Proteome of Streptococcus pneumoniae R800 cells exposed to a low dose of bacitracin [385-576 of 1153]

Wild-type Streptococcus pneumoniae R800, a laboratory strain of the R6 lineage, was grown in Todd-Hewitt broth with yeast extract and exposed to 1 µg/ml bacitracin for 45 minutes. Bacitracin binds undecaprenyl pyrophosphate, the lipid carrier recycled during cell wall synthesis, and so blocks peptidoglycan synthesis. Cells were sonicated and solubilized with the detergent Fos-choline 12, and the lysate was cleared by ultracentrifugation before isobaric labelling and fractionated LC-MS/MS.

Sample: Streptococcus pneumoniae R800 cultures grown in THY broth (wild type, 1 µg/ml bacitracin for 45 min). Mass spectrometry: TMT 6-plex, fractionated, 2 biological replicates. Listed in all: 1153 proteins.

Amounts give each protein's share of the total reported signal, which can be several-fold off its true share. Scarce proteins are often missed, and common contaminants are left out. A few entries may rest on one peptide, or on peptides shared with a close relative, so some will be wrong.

Required for glycogen biosynthesis (glgD) [Q8DPS4]: 0.077%; Mid-cell-anchored protein Z (mapZ) [A0A0H2ZPG7]: 0.077%; Peptide chain release factor 2 (prfB) [Q8DQH5]: 0.077%; Zinc-binding lipoprotein AdcA (adcA) [Q8CWN2]: 0.077%; DNA topoisomerase 4 subunit A (parC) [Q8DQB4]: 0.075%; Gamma-glutamyl phosphate reductase (proA) [Q8DQ60]: 0.075%; GMP reductase (guaC) [Q04K71]: 0.075%; ATP synthase subunit delta (atpH) [P0A2Z5]: 0.075%; Flavodoxin (fld) [A0A0H2ZRE4]: 0.075%; Type 1 restriction modification system endonuclease R (hsdR) [Q8DQ89]: 0.074%; Phospho-2-dehydro-3-deoxyheptonate aldolase (aroG) [Q8DNT9]: 0.074%; Carbamoyl phosphate synthase small chain (carA) [P63734]: 0.074%; Penicillin-binding protein 2a (pbp2a) [Q8DNB6]: 0.074%; RNA-binding protein KhpB (khpB) [Q8CY87]: 0.073%; UDP-N-acetylglucosamine 1-carboxyvinyltransferase 2 (murA2) [Q8DPV4]: 0.073%; Methionyl-tRNA formyltransferase (fmt) [Q04J40]: 0.073%; DNA recombination protein RmuC (spr1795) [Q8DND7]: 0.072%.
Phosphate acyltransferase (plsX) [Q04N31]: 0.07%; tRNA-specific 2-thiouridylase MnmA (mnmA) [Q8CWW0]: 0.07%; Transcriptional regulatory protein CiaR (ciaR) [P0A4H8]: 0.07%; Diphosphomevalonate decarboxylase (mvaD) [A0A0H2ZN59]: 0.07%; Small ribosomal subunit protein uS15 (rpsO) [Q8CWQ0]: 0.07%; Penicillin-binding protein 3/D-alanyl-D-alanine carboxypeptidase (dacC) [A0A0H2ZQ17]: 0.069%; Dihydroorotate dehydrogenase B (NAD(+)), catalytic subunit (pyrDB) [Q8DQ37]: 0.069%; DNA-directed RNA polymerase subunit omega (rpoZ) [Q04J38]: 0.069%; Aspartate-semialdehyde dehydrogenase (asd) [Q8DQ00]: 0.068%; Amino acid ABC transporter, ATP-binding protein (SPD_0720) [A0A0H2ZN99]: 0.068%; Amino acid ABC transporter, ATP-binding protein (SPD_0411) [A0A0H2ZQG0]: 0.067%; Cytosolic protein (spr0720) [Q8CYY5]: 0.067%; Thymidylate synthase (thyA) [P67050]: 0.066%; Ribonuclease R (rnr) [A0A0H2ZNQ5]: 0.066%; Cytidylate kinase (cmk) [Q04JF3]: 0.066%; Amino acid ABC transporter, ATP-binding protein (SPD_1099) [A0A0H2ZPL5]: 0.066%; Putative NrdI-like protein (spr0156) [Q8DRF4]: 0.065%.
Acyl-CoA cholesterol acyltransferase (spr0086) [Q8CZC0]: 0.065%; Large ribosomal subunit protein bL34 (rpmH) [P66257]: 0.065%; dITP/XTP pyrophosphatase (SPD_1660) [A0A0H2ZMR5]: 0.065%; Large ribosomal subunit protein uL30 (rpmD) [Q8CWV1]: 0.065%; UPF0210 protein spr0218 (spr0218) [Q8DRD2]: 0.065%; Adhesion lipoprotein (lmb) [A0A0H2ZN35]: 0.064%; Riboflavin biosynthesis protein RibBA (ribB) [A0A0H2ZMP2]: 0.064%; DNA-binding response regulator (SPD_0352) [A0A0H2ZRR6]: 0.064%; NH(3)-dependent NAD(+) synthetase (nadE) [P65509]: 0.064%; Penicillin-binding protein 2B (penA) [P0A3M6]: 0.064%; Deoxyribose-phosphate aldolase (deoC) [Q04L69]: 0.064%; Methylenetetrahydrofolate--tRNA-(uracil-5-)-methyltransferase TrmFO (trmFO) [Q04KY2]: 0.063%; 3-hydroxy-3-methylglutaryl coenzyme A (HMG-CoA) synthase (mvaS) [Q8DNS4]: 0.063%; Dihydroorotate dehydrogenase B (NAD(+)), electron transfer subunit (pyrK) [A0A0H2ZMC4]: 0.063%; DHH subfamily 1 protein (SPD_1153) [A0A0H2ZNP2]: 0.063%; Diaminopimelate decarboxylase (lysA) [A0A0H2ZPJ5]: 0.063%; Co-chaperonin GroES (groES) [Q8CWN9]: 0.063%.
Ferredoxin--NADP reductase (SPD_1393) [Q04JI5]: 0.063%; Aminopeptidase P (pepP) [Q8DRE4]: 0.063%; Cof family protein (spr1811) [Q8DNC5]: 0.062%; NADPH-dependent FMN reductase-like domain-containing protein (spr1326) [Q8CYK7]: 0.061%; NADPH-dependent FMN reductase-like domain-containing protein (spr1325) [Q8DP68]: 0.061%; CP-type G domain-containing protein (spr1594) [Q8DNQ5]: 0.061%; Phosphopantothenate--cysteine ligase (coaB) [A0A0H2ZPA4]: 0.06%; Phosphate-binding protein PstS 1 (pstS1) [Q8DPB1]: 0.06%; Hydrolase, haloacid dehalogenase-like family protein (SPD_1238) [A0A0H2ZP43]: 0.06%; Chorismate synthase (aroC) [Q04JX3]: 0.059%; Chromosomal replication initiator protein DnaA (dnaA) [Q04N63]: 0.059%; UvrABC system protein A (uvrA) [A0A0H2ZQ77]: 0.058%; Uridylate kinase (pyrH) [Q04KY1]: 0.058%; Pyridoxal 5'-phosphate synthase subunit PdxS (pdxS) [Q04JN5]: 0.058%; Pyrrolidone-carboxylate peptidase 1 (pcp1) [P65679]: 0.058%; DNA mismatch repair protein MutS (mutS) [Q04I96]: 0.058%; Large ribosomal subunit protein bL21 (rplU) [Q04KI4]: 0.058%.
Uncharacterized protein (spr0997) [Q8DPU6]: 0.058%; Uncharacterized protein (spr1000) [Q8CYS0]: 0.057%; Ribonuclease Z (rnz) [Q8DQN1]: 0.056%; Arginine repressor (ahrC) [Q8DPN2]: 0.056%; Hit-like protein involved in cell-cycle regulation, putative (SPD_0463) [A0A0H2ZNA6]: 0.056%; MccC family protein (spr0168) [Q8DRE6]: 0.055%; Cell cycle protein GpsB (gpsB) [Q04M95]: 0.055%; Orotidine 5'-phosphate decarboxylase (pyrF) [Q04LJ3]: 0.055%; ABC transporter, ATP-binding protein (SPD_1167) [A0A0H2ZN10]: 0.055%; Beta-ketoacyl-[acyl-carrier-protein] synthase III (fabH) [Q04M58]: 0.055%; Phosphotransferase system sugar-specific EII component (PTS-EII) [Q8DQU0]: 0.055%; ABC transporter substrate-binding protein-ferric iron transport (fatB) [Q8DNJ2]: 0.055%; ABC transporter, ATP-binding protein (SPD_0998) [A0A0H2ZQ80]: 0.055%; Ribosomal RNA small subunit methyltransferase G (rsmG) [Q8DPH3]: 0.054%; 3-hydroxyacyl-[acyl-carrier-protein] dehydratase FabZ (fabZ) [P59202]: 0.054%; Fucose operon repressor, putative (SPD_1996) [A0A0H2ZQ81]: 0.054%; Pyrimidine-nucleoside phosphorylase (pdp) [A0A0H2ZPY7]: 0.054%.
4-hydroxy-tetrahydrodipicolinate synthase (dapA) [Q8DPZ9]: 0.054%; Uncharacterized protein (SPD_1928) [A0A0H2ZMP5]: 0.054%; ABC transporter ATP-binding protein-aspartate/glutamate transport (ABC-NDB) [Q8DP77]: 0.054%; Class III stress response-related ATPase, truncation (spr2000) [Q8DN00]: 0.054%; CBS domain-containing protein (spr0991) [Q8DPV2]: 0.054%; GTP cyclohydrolase 1 (folE) [Q04MF9]: 0.053%; Tagatose-6-phosphate kinase (lacC) [Q8DPP1]: 0.053%; Uncharacterized protein (SPD_1727) [A0A0H2ZPU1]: 0.053%; Rqc2 homolog RqcH (rqcH) [Q8DQ36]: 0.053%; D-alanine--D-alanyl carrier protein ligase (dltA) [Q04HZ7]: 0.053%; Small ribosomal subunit protein bS16 (rpsP) [Q04LD0]: 0.053%; UDP-N-acetylmuramoyl-tripeptide--D-alanyl-D-alanine ligase (murF) [Q8DNV6]: 0.052%; Strong similarity to chorismate mutase prephenate dehydratase (spr1174) [Q8DPG5]: 0.052%; PhnA protein (phnA) [A0A0H2ZPR0]: 0.052%; Thiol peroxidase (tpx_2) [A0A0T8R6X2]: 0.051%; UPF0154 protein SPD_1662 (SPD_1662) [Q04IS6]: 0.051%; 3-dehydroquinate dehydratase (aroD) [P63589]: 0.05%.
CCA-adding enzyme (cca) [Q8CWQ3]: 0.05%; ATP-dependent Clp protease proteolytic subunit (clpP) [Q04LF4]: 0.05%; Cystathionine gamma-synthase (SPD_1350) [A0A0H2ZMG8]: 0.049%; Peptidase, U32 family protein (SPD_1258) [A0A0H2ZP62]: 0.049%; Branched-chain amino acid aminotransferase (SPD_0754) [A0A0H2ZPF4]: 0.049%; UPF0291 protein SPD_1303 (SPD_1303) [Q04JM9]: 0.049%; Large ribosomal subunit protein bL32 (rpmF) [Q04I37]: 0.049%; Ribose-5-phosphate isomerase A (rpiA) [Q8DQD1]: 0.049%; NADPH-dependent FMN reductase-like domain-containing protein (spr1402) [Q8CYI9]: 0.048%; Phenylalanine--tRNA ligase beta subunit (SPD_1713) [A0A0H2ZLZ0]: 0.048%; Thioredoxin reductase (trxB) [A0A0H2ZQI7]: 0.048%; 3-phosphoshikimate 1-carboxyvinyltransferase (aroA) [Q04JX6]: 0.048%; 4-hydroxy-tetrahydrodipicolinate reductase (dapB) [Q04JJ1]: 0.048%; Branched-chain amino acid ABC transporter, ATP-binding protein (livF) [A0A0H2ZPS6]: 0.048%; ArsC family protein (spr1316) [Q8DP75]: 0.047%; Putative pre-16S rRNA nuclease (spr0176) [Q8DRE2]: 0.047%; Phosphotransferase system sugar-specific EIIB component (PTS-EIIB) [Q8DRL3]: 0.047%.
Putative ACR (SPD_1136) [A0A0H2ZQ69]: 0.047%; Phosphoesterase (spr1694) [Q8DNI8]: 0.047%; Autolysin (N-acetylmuramoyl-L-alanine amidase) (lytA) [Q7ZAK4]: 0.047%; Lysine decarboxylase (cad) [A0A0H2ZRA0]: 0.047%; Oxidoreductase, aldo/keto reductase family protein (SPD_0693) [A0A0H2ZLY3]: 0.047%; TPP-dependent acetoin dehydrogenase alpha-subunit (acoA) [A0A0H2ZN82]: 0.047%; Helicase (spr0488) [Q8CZ40]: 0.047%; S1 motif domain-containing protein (SPD_0836) [A0A0H2ZLJ5]: 0.047%; DNA polymerase III subunit gamma/tau (dnaX) [A0A0H2ZNH8]: 0.047%; Glycerol dehydrogenase (gldA) [A0A0H2ZMZ2]: 0.047%; Aminotransferase (aspB) [Q8DP26]: 0.046%; Cof family protein (SPD_0266) [A0A0H2ZP83]: 0.046%; Single-stranded DNA-binding protein (ssb) [P66855]: 0.045%; Carboxynorspermidine decarboxylase (nspC) [Q8DQ69]: 0.045%; UDP-N-acetylenolpyruvoylglucosamine reductase (murB) [Q04JV9]: 0.045%; Acyltransferase 3 domain-containing protein (spr1868) [Q8CY83]: 0.045%; Thymidylate kinase (tmk) [Q8DQ58]: 0.045%.
Transcriptional regulator Spx (PNI0446_00134) [M5N7R6]: 0.045%; Nucleoid-associated protein SPD_0987 (SPD_0987) [Q04KI6]: 0.044%; Methionine import ATP-binding protein MetN (metN) [Q8DRF9]: 0.044%; C3-degrading proteinase (cppA) [A0A0H2ZNB9]: 0.044%; Lipoate--protein ligase (SPD_1024) [A0A0H2ZP81]: 0.044%; ABC transporter, ATP-binding protein (SPD_0464) [A0A0H2ZMK7]: 0.044%; Bifunctional protein FolD (folD) [Q8DQD3]: 0.043%; Nucleoid-associated bacterial family protein (SPD_0911) [A0A0H2ZMU3]: 0.043%; S-adenosylmethionine:tRNA ribosyltransferase-isomerase (queA) [Q04JT4]: 0.043%; DNA polymerase III PolC-type (polC) [Q8DRA5]: 0.043%; Transcriptional regulator, putative (SPD_1741) [A0A0H2ZNL9]: 0.042%; Cof family protein (spr1124) [Q8DPK1]: 0.042%; Riboflavin biosynthesis protein (mreA) [Q8DPT6]: 0.042%; Cytoskeleton protein RodZ (rodZ) [Q8DMX7]: 0.042%; Uncharacterized RNA methyltransferase spr0932 (spr0932) [Q8DPY7]: 0.042%; Global transcriptional regulator CodY (codY) [Q8DP01]: 0.042%; UspA domain-containing protein (spr1810) [Q8DNC6]: 0.042%.
Uncharacterized protein (spr1484) [Q8CYH0]: 0.042%; Glutaredoxin-like protein NrdH (nrdH) [A0A0H2ZQM2]: 0.042%; Gcp-like domain-containing protein (spr0129) [Q8DRH4]: 0.042%; Competence-induced protein Ccs4 (spr0182) [Q8CZ87]: 0.042%; Cell shape-determining protein MreC (mreC) [A0A0H2ZP55]: 0.042%; Polyamine aminopropyltransferase (speE) [P66836]: 0.041%; ATP-cone domain-containing protein (spr0688) [Q8CYZ1]: 0.041%; CoA-binding domain-containing protein (spr0033) [Q8DRN7]: 0.041%; DUF3042 family protein (spr0586) [Q8CZ15]: 0.041%; Pseudouridine synthase (rluD) [A0A0H2ZLJ4]: 0.041%; Ergothioneine transporter EgtUBC (egtUBC) [A0A0H2ZQB9]: 0.041%; MurM protein (murM) [Q9L447]: 0.041%; Formate acetyltransferase 3 (pflF) [Q8DRB9]: 0.041%; Uncharacterized protein (spr1805) [Q8DNC8]: 0.04%; DegV domain-containing protein spr1415 (spr1415) [Q8DP17]: 0.04%; CsbD-like domain-containing protein (SPD_1360) [A0A0H2ZP97]: 0.04%; Similar to N-terminal region of the Dfp protein (dfp) [Q8DPL3]: 0.04%.
Multifunctional fusion protein (msrAB1) [A0A0H2ZP44]: 0.04%; Probable tRNA sulfurtransferase (thiI) [Q04L36]: 0.04%; Nucleoside diphosphate kinase (ndk) [Q04IK8]: 0.04%; ABC transporter, substrate-binding protein (SPD_1609) [A0A0H2ZL87]: 0.039%; UPF0237 protein SPD_0220 (SPD_0220) [A0A0H2ZQA5]: 0.039%; bis(5'-nucleosyl)-tetraphosphatase (symmetrical) (SPD_1556) [A0A0H2ZLH1]: 0.039%; Cyclic-di-AMP phosphodiesterase (spr2010) [Q8DMZ1]: 0.039%; DegV family protein (SPD_0996) [A0A0H2ZQB2]: 0.039%; 1-acyl-sn-glycerol-3-phosphate acyltransferase (plsC) [Q8DNY1]: 0.039%; Phosphotransferase LicD2 (licD2) [A0A0H2ZMN9]: 0.038%; Penicillin-binding protein 1B (pbp1B) [A0A0H2ZPW7]: 0.038%; Probable GTP-binding protein EngB (engB) [P64073]: 0.038%; Tellurite resistance (tehB) [Q8DQ28]: 0.038%; Lactose phosphotransferase system repressor (lacR1) [A0A0H2ZLV6]: 0.038%; Potassium uptake protein, Trk family protein (SPD_0077) [A0A0H2ZNB5]: 0.038%; DNA-entry nuclease (endA) [P0A3S4]: 0.038%; HTH-type transcriptional regulator MalR (malR) [P0A4T2]: 0.038%.
Beta-alanine synthase or beta-ureidopropionase (but) [Q8DQ67]: 0.038%; Type I restriction-modification system, S subunit (hsdS) [A0A0H2ZM63]: 0.038%; Uncharacterized protein (PNI0446_00957) [M5N5R6]: 0.037%; Sortase (srtA) [A0A0H2ZM58]: 0.037%; Rhodanese domain-containing protein (spr0595) [Q8DQM7]: 0.037%.